== Proteome of human MNT-1 melanoma cells treated with the O-glycosylation inhibitor benzyl-alpha-GalNAc ==

Benzyl-alpha-GalNAc is a synthetic analogue of the first sugar of mucin-type O-glycans. It acts as a decoy acceptor for the enzymes that extend these glycans, so cellular O-glycans stay truncated. Here, whole-cell proteomes of pigmented MNT-1 melanoma cells treated with the inhibitor were compared with those of untreated cells to see how blocking O-glycan elongation affects protein levels during melanogenesis.

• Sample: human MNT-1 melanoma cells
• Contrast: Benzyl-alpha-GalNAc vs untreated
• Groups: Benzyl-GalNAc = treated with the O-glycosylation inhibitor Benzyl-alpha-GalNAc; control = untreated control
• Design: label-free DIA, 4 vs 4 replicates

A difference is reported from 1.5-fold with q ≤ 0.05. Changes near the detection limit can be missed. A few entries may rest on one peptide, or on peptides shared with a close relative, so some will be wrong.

Of 7945 proteins compared, 3 were higher and 5 lower in “Benzyl-GalNAc” than in “control”.

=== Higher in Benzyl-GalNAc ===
• CRCP, DNA-directed RNA polymerase III subunit RPC9 | 1.8x
• CC2D2A, Coiled-coil and C2 domain-containing protein 2A | 1.7x
• ATP10D, Phospholipid-transporting ATPase VD | 1.5x

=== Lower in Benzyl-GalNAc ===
• KNDC1, Kinase non-catalytic C-lobe domain-containing protein 1 | 4.4x
• JOSD2, Josephin-2 | 2.8x
• TOMM7, Mitochondrial import receptor subunit TOM7 homolog | 2.3x
• CLIP4, CAP-Gly domain-containing linker protein 4 | 1.9x
• CNTFR, Ciliary neurotrophic factor receptor subunit alpha | 1.7x

The treatment left protein abundances almost unchanged, and the few proteins that shifted, mostly modestly, share no obvious pathway. The inhibitor alters glycan structures rather than the amount of the protein backbone, and a global abundance measurement does not read glycoforms.